# Proteome changes in human ARPE-19 retinal pigment epithelial cells after 24 hours of lipopolysaccharide (1 to 261 of 522)

Differentiated, polarized monolayers of the human retinal pigment epithelium cell line ARPE-19 were exposed to 50 µg/mL lipopolysaccharide from Salmonella enteritidis for 24 hours and compared with untreated cultures. Lipopolysaccharide, a component of the Gram-negative bacterial outer membrane, activates inflammatory signalling chiefly through Toll-like receptor 4. The study models persistent inflammation of the RPE.

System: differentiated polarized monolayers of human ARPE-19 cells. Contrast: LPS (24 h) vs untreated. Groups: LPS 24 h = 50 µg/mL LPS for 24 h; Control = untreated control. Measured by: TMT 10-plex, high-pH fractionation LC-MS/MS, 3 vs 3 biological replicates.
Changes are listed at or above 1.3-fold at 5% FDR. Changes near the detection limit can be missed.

Of 8279 proteins tested, 158 were higher and 364 lower in “LPS 24 h” than in “Control”.

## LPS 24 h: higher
SLC7A11 (Cystine/glutamate transporter) [Q9UPY5]	4.2×, 3/3 agree
ANGPTL4 (Angiopoietin-related protein 4) [Q9BY76]	3.7×, 3/3 agree
ASNS (Asparagine synthetase [glutamine-hydrolyzing]) [P08243]	2.7×, 3/3 agree
PSAT1 (Phosphoserine aminotransferase) [Q9Y617]	2.6×, 3/3 agree
PTX3 (Pentraxin-related protein PTX3) [P26022]	2.5×, 3/3 agree
IFRD1 (Interferon-related developmental regulator 1) [O00458]	2.4×, 3/3 agree
PCDH1 (Protocadherin-1) [Q08174]	2.2×, 3/3 agree
FAR1 (Fatty acyl-CoA reductase 1) [Q8WVX9]	2.1×, 3/3 agree
MTHFD2 (Bifunctional methylenetetrahydrofolate dehydrogenase/cyclohydrolase, mitochondrial) [P13995]	2.1×, 3/3 agree
GRPEL2 (GrpE protein homolog 2, mitochondrial) [Q8TAA5]	2.1×, 3/3 agree
HIF1A (Hypoxia-inducible factor 1-alpha) [Q16665]	2×, 3/3 agree
ADAMTS15 (A disintegrin and metalloproteinase with thrombospondin motifs 15) [Q8TE58]	2×, 3/3 agree
SLC6A15 (Sodium-dependent neutral amino acid transporter B(0)AT2) [Q9H2J7]	2×, 3/3 agree
ABHD5 (1-acylglycerol-3-phosphate O-acyltransferase ABHD5) [Q8WTS1]	2×, 3/3 agree
CTH (Cystathionine gamma-lyase) [P32929]	1.9×, 3/3 agree
IGFBP5 (Insulin-like growth factor-binding protein 5) [P24593]	1.9×, 3/3 agree
DDR2 (Discoidin domain-containing receptor 2) [Q16832]	1.9×, 3/3 agree
CHCHD2 (Coiled-coil-helix-coiled-coil-helix domain-containing protein 2) [Q9Y6H1]	1.9×, 3/3 agree
ADGRG1 (Adhesion G-protein coupled receptor G1) [Q9Y653]	1.8×, 3/3 agree
SLC39A14 (Metal cation symporter ZIP14) [Q15043]	1.8×, 3/3 agree
FN1 (Fibronectin) [P02751]	1.8×, 3/3 agree
NIBAN1 (Protein Niban 1) [Q9BZQ8]	1.8×, 3/3 agree
FSTL3 (Follistatin-related protein 3) [O95633]	1.8×, 3/3 agree
GPT2 (Alanine aminotransferase 2) [Q8TD30]	1.8×, 3/3 agree
PCK2 (Phosphoenolpyruvate carboxykinase [GTP], mitochondrial) [Q16822]	1.8×, 3/3 agree
OSMR (Oncostatin-M-specific receptor subunit beta) [Q99650]	1.7×, 3/3 agree
HERPUD1 (Homocysteine-responsive endoplasmic reticulum-resident ubiquitin-like domain member 1 protein) [Q15011]	1.7×, 3/3 agree
TGFB2 (Transforming growth factor beta-2 proprotein) [P61812]	1.7×, 3/3 agree
SQSTM1 (Sequestosome-1) [Q13501]	1.7×, 3/3 agree
SLC1A4 (Neutral amino acid transporter A) [P43007]	1.7×, 3/3 agree
PDCD1LG2 (Programmed cell death 1 ligand 2) [Q9BQ51]	1.7×, 3/3 agree
MTERF3 (Transcription termination factor 3, mitochondrial) [Q96E29]	1.7×, 3/3 agree
GTPBP2 (GTP-binding protein 2) [Q9BX10]	1.7×, 3/3 agree
FBN1 (Fibrillin-1) [P35555]	1.7×, 3/3 agree
SERPINE1 (Plasminogen activator inhibitor 1) [P05121]	1.7×, 3/3 agree
PHLDA2 (Pleckstrin homology-like domain family A member 2) [Q53GA4]	1.7×, 3/3 agree
CCPG1 (Cell cycle progression protein 1) [Q9ULG6]	1.7×, 3/3 agree
MFAP2 (Microfibrillar-associated protein 2) [P55001]	1.6×, 3/3 agree
RPGRIP1 (X-linked retinitis pigmentosa GTPase regulator-interacting protein 1) [G3V3F7]	1.6×, 3/3 agree
TNS1 (Tensin-1) [E9PGF5]	1.6×, 3/3 agree
RND3 (Rho-related GTP-binding protein RhoE) [P61587]	1.6×, 3/3 agree
NNMT (Nicotinamide N-methyltransferase) [P40261]	1.6×, 3/3 agree
SLFN5 (Schlafen family member 5) [Q08AF3]	1.6×, 3/3 agree
DNAJB9 (DnaJ homolog subfamily B member 9) [Q9UBS3]	1.6×, 3/3 agree
PSPH (Phosphoserine phosphatase) [P78330]	1.6×, 3/3 agree
UXS1 (UDP-glucuronic acid decarboxylase 1) [Q8NBZ7]	1.6×, 3/3 agree
MAP1LC3B2 (Microtubule-associated protein 1 light chain 3 beta 2) [A6NCE7]	1.6×, 3/3 agree
FGFR1 (Fibroblast growth factor receptor 1) [P11362]	1.6×, 3/3 agree
HKDC1 (Hexokinase HKDC1) [Q2TB90]	1.6×, 3/3 agree
SESN2 (Sestrin-2) [P58004]	1.6×, 3/3 agree
ZFP36L1 (mRNA decay activator protein ZFP36L1) [Q07352]	1.5×, 3/3 agree
NTN4 (Netrin-4) [Q9HB63]	1.5×, 3/3 agree
ABHD4 ((Lyso)-N-acylphosphatidylethanolamine lipase) [Q8TB40]	1.5×, 3/3 agree
SLC3A2 (Amino acid transporter heavy chain SLC3A2) [P08195]	1.5×, 3/3 agree
TMEM87B (Transmembrane protein 87B) [Q96K49]	1.5×, 3/3 agree
ADAMTS5 (A disintegrin and metalloproteinase with thrombospondin motifs 5) [Q9UNA0]	1.5×, 3/3 agree
LTBP1 (Latent-transforming growth factor beta-binding protein 1) [Q14766]	1.5×, 3/3 agree
MIEF2 (Mitochondrial dynamics protein MID49) [Q96C03]	1.5×, 3/3 agree
POLRMT (DNA-directed RNA polymerase, mitochondrial) [O00411]	1.5×, 3/3 agree
FHOD3 (FH1/FH2 domain-containing protein 3) [Q2V2M9]	1.5×, 3/3 agree
GRB10 (Growth factor receptor-bound protein 10) [Q13322]	1.5×, 3/3 agree
JAG1 (Protein jagged-1) [P78504]	1.5×, 3/3 agree
STC2 (Stanniocalcin-2) [O76061]	1.5×, 3/3 agree
PLIN2 (Perilipin-2) [Q99541]	1.5×, 3/3 agree
SDC4 (Syndecan-4) [P31431]	1.5×, 3/3 agree
CREB5 (Cyclic AMP-responsive element-binding protein 5) [Q02930]	1.5×, 3/3 agree
CD274 (Programmed cell death 1 ligand 1) [Q9NZQ7]	1.5×, 3/3 agree
GHITM (Growth hormone-inducible transmembrane protein) [Q9H3K2]	1.5×, 3/3 agree
LIMS2 (LIM and senescent cell antigen-like-containing domain protein 2) [Q7Z4I7]	1.5×, 3/3 agree
FBN2 (Fibrillin-2) [P35556]	1.5×, 3/3 agree
ATF6 (Cyclic AMP-dependent transcription factor ATF-6 alpha) [P18850]	1.5×, 3/3 agree
WARS1 (Tryptophan--tRNA ligase, cytoplasmic) [P23381]	1.5×, 3/3 agree
TAGLN (Transgelin) [Q01995]	1.5×, 3/3 agree
DNAJC15 (DnaJ homolog subfamily C member 15) [Q9Y5T4]	1.5×, 3/3 agree
SH3PXD2A (SH3 and PX domain-containing protein 2A) [Q5TCZ1]	1.5×, 3/3 agree
RIT1 (GTP-binding protein Rit1) [Q92963]	1.5×, 3/3 agree
PVR (Poliovirus receptor) [P15151]	1.4×, 3/3 agree
RHOB (Rho-related GTP-binding protein RhoB) [P62745]	1.4×, 3/3 agree
SPHK1 (Sphingosine kinase 1) [Q9NYA1]	1.4×, 3/3 agree
PHGDH (D-3-phosphoglycerate dehydrogenase) [O43175]	1.4×, 3/3 agree
IGFBP6 (Insulin-like growth factor-binding protein 6) [P24592]	1.4×, 3/3 agree
TRUB2 (Pseudouridylate synthase TRUB2, mitochondrial) [O95900]	1.4×, 3/3 agree
ST6GAL1 (Beta-galactoside alpha-2,6-sialyltransferase 1) [P15907]	1.4×, 3/3 agree
ZNF773 (Zinc finger protein 773) [Q6PK81]	1.4×, 3/3 agree
MFAP3L (Microfibrillar-associated protein 3-like) [O75121]	1.4×, 3/3 agree
HSPG2 (Basement membrane-specific heparan sulfate proteoglycan core protein) [P98160]	1.4×, 3/3 agree
MMADHC (Methylmalonic aciduria and homocystinuria type D protein, mitochondrial) [F8WEC0]	1.4×, 3/3 agree
HSPA13 (Heat shock 70 kDa protein 13) [P48723]	1.4×, 3/3 agree
TPM2 (Tropomyosin beta chain) [P07951]	1.4×, 3/3 agree
SYNE1 (Nesprin-1) [Q8NF91]	1.4×, 3/3 agree
TMF1 (TATA element modulatory factor) [P82094]	1.4×, 3/3 agree
TGFB1I1 (Transforming growth factor beta-1-induced transcript 1 protein) [O43294]	1.4×, 3/3 agree
SLC7A1 (High affinity cationic amino acid transporter 1) [P30825]	1.4×, 3/3 agree
LTBP2 (Latent-transforming growth factor beta-binding protein 2) [Q14767]	1.4×, 3/3 agree
FAM177A1 (Protein FAM177A1) [Q8N128]	1.4×, 3/3 agree
RETREG1 (Reticulophagy regulator 1) [Q9H6L5]	1.4×, 3/3 agree
TDP2 (Tyrosyl-DNA phosphodiesterase 2) [O95551]	1.4×, 3/3 agree
LIPG (Endothelial lipase) [Q9Y5X9]	1.4×, 3/3 agree
PALM2-AKAP2 (Protein PALM2-AKAP2) [B1ALY0]	1.4×, 3/3 agree
LARP6 (La-related protein 6) [Q9BRS8]	1.4×, 3/3 agree
RCHY1 (RING finger and CHY zinc finger domain-containing protein 1) [Q96PM5]	1.4×, 3/3 agree
TGM2 (Protein-glutamine gamma-glutamyltransferase 2) [P21980]	1.4×, 3/3 agree
TSC22D3 (TSC22 domain family protein 3) [Q99576]	1.4×, 3/3 agree
FHL2 (Four and a half LIM domains protein 2) [J3KNW4]	1.4×, 3/3 agree
CLTCL1 (Clathrin heavy chain 2) [P53675]	1.4×, 3/3 agree
THSD4 (Thrombospondin type-1 domain-containing protein 4) [Q6ZMP0]	1.4×, 3/3 agree
PDGFC (Platelet-derived growth factor C) [Q9NRA1]	1.4×, 3/3 agree
TRIP11 (Thyroid receptor-interacting protein 11) [Q15643]	1.4×, 3/3 agree
DYM (Dymeclin) [Q7RTS9]	1.4×, 3/3 agree
TNFRSF19 (Tumor necrosis factor receptor superfamily member 19) [Q9NS68]	1.4×, 3/3 agree
ARHGEF2 (Rho guanine nucleotide exchange factor 2) [V9GYM8]	1.4×, 3/3 agree
EPPK1 (Epiplakin) [P58107]	1.4×, 3/3 agree
TPM1 (Tropomyosin alpha-1 chain) [P09493]	1.4×, 3/3 agree
TOP1MT (DNA topoisomerase I, mitochondrial) [Q969P6]	1.4×, 3/3 agree
ANOS1 (Anosmin-1) [P23352]	1.4×, 3/3 agree
PLXNA2 (Plexin-A2) [O75051]	1.4×, 3/3 agree
TGFBI (Transforming growth factor-beta-induced protein ig-h3) [Q15582]	1.4×, 3/3 agree
SLC7A5 (Large neutral amino acids transporter small subunit 1) [Q01650]	1.4×, 3/3 agree
YARS1 (Tyrosine--tRNA ligase, cytoplasmic) [P54577]	1.3×, 3/3 agree
ITGA5 (Integrin alpha-5) [P08648]	1.3×, 3/3 agree
SLC22A3 (Solute carrier family 22 member 3) [O75751]	1.3×, 3/3 agree
SDC2 (Syndecan-2) [P34741]	1.3×, 3/3 agree
ZNF112 (Zinc finger protein 112) [Q9UJU3]	1.3×, 3/3 agree
ACTA1 (Actin, alpha skeletal muscle) [P68133]	1.3×, 3/3 agree
TUFT1 (Tuftelin) [Q9NNX1]	1.3×, 3/3 agree
IFT20 (Intraflagellar transport protein 20 homolog) [Q8IY31]	1.3×, 3/3 agree
GARS1 (Glycine--tRNA ligase) [P41250]	1.3×, 3/3 agree
GPATCH4 (G patch domain-containing protein 4) [Q5T3I0]	1.3×, 3/3 agree
IFRD2 (Interferon-related developmental regulator 2) [Q12894]	1.3×, 3/3 agree
PPARD (Peroxisome proliferator-activated receptor delta) [Q03181]	1.3×, 3/3 agree

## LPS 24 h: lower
FAM111B (Serine protease FAM111B) [Q6SJ93]	4.2×, 3/3 agree
MRPS12 (Small ribosomal subunit protein uS12m) [O15235]	3.8×, 3/3 agree
MRPL37 (Large ribosomal subunit protein mL37) [Q9BZE1]	3.6×, 3/3 agree
MRPL16 (Large ribosomal subunit protein uL16m) [Q9NX20]	3.5×, 3/3 agree
MRPS18A (Large ribosomal subunit protein mL66) [Q9NVS2]	3.3×, 3/3 agree
MRPS33 (Small ribosomal subunit protein mS33) [Q9Y291]	3.2×, 3/3 agree
MRPL28 (Large ribosomal subunit protein bL28m) [Q13084]	3.1×, 3/3 agree
MRPL30 (Large ribosomal subunit protein uL30m) [Q8TCC3]	3×, 3/3 agree
MRPL58 (Large ribosomal subunit protein mL62) [Q14197]	3×, 3/3 agree
CD180 (CD180 antigen) [Q99467]	3×, 3/3 agree
MRPS21 (Small ribosomal subunit protein bS21m) [P82921]	3×, 3/3 agree
MRPL23 (39S ribosomal protein L23, mitochondrial) [A8MYK1]	2.9×, 3/3 agree
MRPL35 (Large ribosomal subunit protein bL35m) [Q9NZE8]	2.9×, 3/3 agree
MRPL57 (Large ribosomal subunit protein mL63) [Q9BQC6]	2.9×, 3/3 agree
MRPS18C (Small ribosomal subunit protein bS18m) [Q9Y3D5]	2.8×, 3/3 agree
CHCHD1 (Small ribosomal subunit protein mS37) [Q96BP2]	2.7×, 3/3 agree
MRPL24 (Large ribosomal subunit protein uL24m) [Q96A35]	2.7×, 3/3 agree
ABHD14A-ACY1 (Protein ABHD14A-ACY1) [C9JMV9]	2.6×, 3/3 agree
MRPL14 (Large ribosomal subunit protein uL14m) [Q6P1L8]	2.6×, 3/3 agree
EGR1 (Early growth response protein 1) [P18146]	2.6×, 3/3 agree
MRPS11 (Small ribosomal subunit protein uS11m) [P82912]	2.6×, 3/3 agree
MRPL19 (Large ribosomal subunit protein bL19m) [P49406]	2.5×, 3/3 agree
BNIP3 (BCL2/adenovirus E1B 19 kDa protein-interacting protein 3) [Q12983]	2.5×, 3/3 agree
MRPS15 (Small ribosomal subunit protein uS15m) [P82914]	2.5×, 3/3 agree
MRPL18 (Large ribosomal subunit protein uL18m) [Q9H0U6]	2.5×, 3/3 agree
MRPL41 (Large ribosomal subunit protein mL41) [Q8IXM3]	2.5×, 3/3 agree
CPA4 (Carboxypeptidase A4) [Q9UI42]	2.5×, 3/3 agree
MRPL52 (Large ribosomal subunit protein mL52) [Q86TS9]	2.5×, 3/3 agree
GADD45GIP1 (Large ribosomal subunit protein mL64) [Q8TAE8]	2.4×, 3/3 agree
MRPL11 (Large ribosomal subunit protein uL11m) [Q9Y3B7]	2.4×, 3/3 agree
STEAP3 (Metalloreductase STEAP3) [Q658P3]	2.4×, 3/3 agree
TSPAN10 (Tetraspanin-10) [A0A087WWT4]	2.4×, 3/3 agree
DEFA1 (Neutrophil defensin 1) [P59665]	2.4×, 3/3 agree
MRPL21 (Large ribosomal subunit protein bL21m) [Q7Z2W9]	2.4×, 3/3 agree
MRPL27 (Large ribosomal subunit protein bL27m) [Q9P0M9]	2.4×, 3/3 agree
TXNIP (Thioredoxin-interacting protein) [Q9H3M7]	2.4×, 3/3 agree
MRPS30 (Large ribosomal subunit protein mL65) [Q9NP92]	2.4×, 3/3 agree
MRPL48 (Large ribosomal subunit protein mL48) [Q96GC5]	2.4×, 3/3 agree
BRINP1 (BMP/retinoic acid-inducible neural-specific protein 1) [O60477]	2.3×, 3/3 agree
MRPL51 (Large ribosomal subunit protein mL51) [Q4U2R6]	2.3×, 3/3 agree
SDF4 (45 kDa calcium-binding protein) [Q9BRK5]	2.3×, 3/3 agree
MRPL47 (Large ribosomal subunit protein uL29m) [Q9HD33]	2.3×, 3/3 agree
MRPL17 (Large ribosomal subunit protein bL17m) [Q9NRX2]	2.3×, 3/3 agree
MKI67 (Proliferation marker protein Ki-67) [P46013]	2.3×, 3/3 agree
MRPS14 (Small ribosomal subunit protein uS14m) [O60783]	2.2×, 3/3 agree
MRPL32 (Large ribosomal subunit protein bL32m) [Q9BYC8]	2.2×, 3/3 agree
MRPL20 (Large ribosomal subunit protein bL20m) [Q9BYC9]	2.2×, 3/3 agree
ABHD2 (Monoacylglycerol lipase ABHD2) [P08910]	2.2×, 3/3 agree
MRPL22 (39S ribosomal protein L22, mitochondrial) [J3KQY1]	2.2×, 3/3 agree
TSPAN4 (Tetraspanin) [J3KQ42]	2.2×, 3/3 agree
MRPL9 (Large ribosomal subunit protein bL9m) [Q9BYD2]	2.2×, 3/3 agree
OPA3 (Optic atrophy 3 protein) [Q9H6K4]	2.2×, 3/3 agree
MRPL38 (Large ribosomal subunit protein mL38) [Q96DV4]	2.2×, 3/3 agree
CKS1B (Cyclin-dependent kinases regulatory subunit 1) [P61024]	2.1×, 3/3 agree
DHFR (Dihydrofolate reductase) [P00374]	2.1×, 3/3 agree
CEP55 (Centrosomal protein of 55 kDa) [Q53EZ4]	2.1×, 3/3 agree
MRPL42 (39S ribosomal protein L42, mitochondrial) [S4R2Z7]	2.1×, 3/3 agree
HMMR (Hyaluronan mediated motility receptor) [O75330]	2.1×, 3/3 agree
MRPL3 (39S ribosomal protein L3, mitochondrial) [E7ETU7]	2.1×, 3/3 agree
GOLM2 (Protein GOLM2) [Q6P4E1]	2.1×, 3/3 agree
MRPL54 (Large ribosomal subunit protein mL54) [Q6P161]	2.1×, 3/3 agree
MRPL13 (Large ribosomal subunit protein uL13m) [Q9BYD1]	2.1×, 3/3 agree
ANLN (Anillin) [Q9NQW6]	2×, 3/3 agree
AURKB (Aurora kinase B) [Q96GD4]	2×, 3/3 agree
TOP2A (DNA topoisomerase 2-alpha) [P11388]	2×, 3/3 agree
CGREF1 (Cell growth regulator with EF hand domain protein 1) [Q99674]	2×, 3/3 agree
MRPL2 (Large ribosomal subunit protein uL2m) [Q5T653]	2×, 3/3 agree
MRPL44 (Large ribosomal subunit protein mL44) [Q9H9J2]	2×, 3/3 agree
MRPL43 (Large ribosomal subunit protein mL43) [Q8N983]	2×, 3/3 agree
MRPS35 (Small ribosomal subunit protein mS35) [P82673]	2×, 3/3 agree
MRPL45 (39S ribosomal protein L45, mitochondrial) [A0A087X2D5]	2×, 3/3 agree
LRRC58 (Leucine-rich repeat-containing protein 58) [Q96CX6]	2×, 3/3 agree
TPX2 (Targeting protein for Xklp2) [Q9ULW0]	1.9×, 3/3 agree
MRPL55 (Large ribosomal subunit protein mL55) [Q7Z7F7]	1.9×, 3/3 agree
MRPL39 (Large ribosomal subunit protein mL39) [Q9NYK5]	1.9×, 3/3 agree
TK1 (Thymidine kinase, cytosolic) [P04183]	1.9×, 3/3 agree
TTYH3 (Protein tweety homolog 3) [Q9C0H2]	1.9×, 3/3 agree
HELLS (Lymphoid-specific helicase) [Q9NRZ9]	1.9×, 3/3 agree
PTPRB (Receptor-type tyrosine-protein phosphatase beta) [P23467]	1.9×, 3/3 agree
BAMBI (BMP and activin membrane-bound inhibitor homolog) [Q13145]	1.9×, 3/3 agree
LRRN1 (Leucine-rich repeat neuronal protein 1) [Q6UXK5]	1.9×, 3/3 agree
MRPL33 (Large ribosomal subunit protein bL33m) [O75394]	1.9×, 3/3 agree
NFATC1 (Nuclear factor of activated T-cells, cytoplasmic 1) [O95644]	1.9×, 3/3 agree
IFITM3 (Interferon-induced transmembrane protein 3) [Q01628]	1.9×, 3/3 agree
COQ7 (NADPH-dependent 3-demethoxyubiquinone 3-hydroxylase, mitochondrial) [Q99807]	1.9×, 3/3 agree
SLC5A3 (Sodium/myo-inositol cotransporter) [P53794]	1.8×, 3/3 agree
CKS2 (Cyclin-dependent kinases regulatory subunit 2) [P33552]	1.8×, 3/3 agree
KIAA0101 (HCG2039386, isoform CRA_b) [H0YMA4]	1.8×, 3/3 agree
MRPS23 (Small ribosomal subunit protein mS23) [Q9Y3D9]	1.8×, 3/3 agree
PLK1 (Serine/threonine-protein kinase PLK1) [P53350]	1.8×, 3/3 agree
CDK1 (Cyclin-dependent kinase 1) [A0A087WY43]	1.8×, 3/3 agree
RNF167 (E3 ubiquitin-protein ligase RNF167) [Q9H6Y7]	1.8×, 3/3 agree
FANCI (Fanconi anemia group I protein) [Q9NVI1]	1.8×, 3/3 agree
MRPS2 (Small ribosomal subunit protein uS2m) [Q9Y399]	1.8×, 3/3 agree
PLPP4 (Phospholipid phosphatase 4) [Q5VZY2]	1.8×, 3/3 agree
UBE2T (Ubiquitin-conjugating enzyme E2 T) [Q9NPD8]	1.8×, 3/3 agree
KIF11 (Kinesin-like protein KIF11) [P52732]	1.8×, 3/3 agree
MRPL15 (Large ribosomal subunit protein uL15m) [Q9P015]	1.8×, 3/3 agree
CKAP2 (Cytoskeleton-associated protein 2) [Q8WWK9]	1.8×, 3/3 agree
KIF20B (Kinesin-like protein KIF20B) [Q96Q89]	1.8×, 3/3 agree
ENTPD4 (Ectonucleoside triphosphate diphosphohydrolase 4) [Q9Y227]	1.8×, 3/3 agree
NUF2 (Kinetochore protein Nuf2) [Q9BZD4]	1.8×, 3/3 agree
SLC6A6 (Sodium- and chloride-dependent taurine transporter) [A0A087WY96]	1.8×, 3/3 agree
MRPS31 (Small ribosomal subunit protein mS31) [Q92665]	1.8×, 3/3 agree
RACGAP1 (Rac GTPase-activating protein 1) [Q9H0H5]	1.8×, 3/3 agree
MRPS5 (Small ribosomal subunit protein uS5m) [P82675]	1.8×, 3/3 agree
KIF4A (Chromosome-associated kinesin KIF4A) [O95239]	1.8×, 3/3 agree
SPC25 (Kinetochore protein Spc25) [Q9HBM1]	1.7×, 3/3 agree
PBK (Lymphokine-activated killer T-cell-originated protein kinase) [Q96KB5]	1.7×, 3/3 agree
MRPS10 (Small ribosomal subunit protein uS10m) [P82664]	1.7×, 3/3 agree
C1QL1 (C1q-related factor) [O75973]	1.7×, 3/3 agree
BNIP3L (BCL2/adenovirus E1B 19 kDa protein-interacting protein 3-like) [A0A087WVL5]	1.7×, 3/3 agree
LIPA (Lysosomal acid lipase/cholesteryl ester hydrolase) [P38571]	1.7×, 3/3 agree
FANCD2 (Fanconi anemia group D2 protein) [Q9BXW9]	1.7×, 3/3 agree
E9PI62 (Mitochondrial GTPase 1)	1.7×, 3/3 agree
TSPAN6 (Tetraspanin-6) [O43657]	1.7×, 3/3 agree
MELK (Maternal embryonic leucine zipper kinase) [Q14680]	1.7×, 3/3 agree
NDC80 (Kinetochore protein NDC80 homolog) [O14777]	1.7×, 3/3 agree
KIF20A (Kinesin-like protein KIF20A) [O95235]	1.7×, 3/3 agree
IQGAP3 (Ras GTPase-activating-like protein IQGAP3) [Q86VI3]	1.7×, 3/3 agree
COQ8B (Atypical kinase COQ8B, mitochondrial) [Q96D53]	1.6×, 3/3 agree
ANGPTL2 (Angiopoietin-related protein 2) [Q9UKU9]	1.6×, 3/3 agree
SLC6A8 (Sodium- and chloride-dependent creatine transporter 1) [P48029]	1.6×, 3/3 agree
PTCD3 (Small ribosomal subunit protein mS39) [Q96EY7]	1.6×, 3/3 agree
MRPL4 (Large ribosomal subunit protein uL4m) [Q9BYD3]	1.6×, 3/3 agree
MRPL50 (Large ribosomal subunit protein mL50) [Q8N5N7]	1.6×, 3/3 agree
MRPS9 (Small ribosomal subunit protein uS9m) [P82933]	1.6×, 3/3 agree
FGFRL1 (Fibroblast growth factor receptor-like 1) [Q8N441]	1.6×, 3/3 agree
MRPS7 (28S ribosomal protein S7, mitochondrial) [J3QLS3]	1.6×, 3/3 agree
HJURP (Holliday junction recognition protein) [Q8NCD3]	1.6×, 3/3 agree
MRPS6 (Small ribosomal subunit protein bS6m) [P82932]	1.6×, 3/3 agree

Several of the increased proteins are classic targets of the amino-acid starvation and integrated stress response: SLC7A11, asparagine synthetase, PSAT1, PHGDH, cystathionine gamma-lyase, MTHFD2, GPT2 and PCK2, alongside the ER-stress protein HERPUD1. On the other side, many mitochondrial ribosomal proteins drop by about two- to four-fold, and a few respiratory chain complex III proteins fall slightly. The lipopolysaccharide dose is far higher than typical for immune cells, so some effects may reflect general cellular stress rather than specific receptor signalling.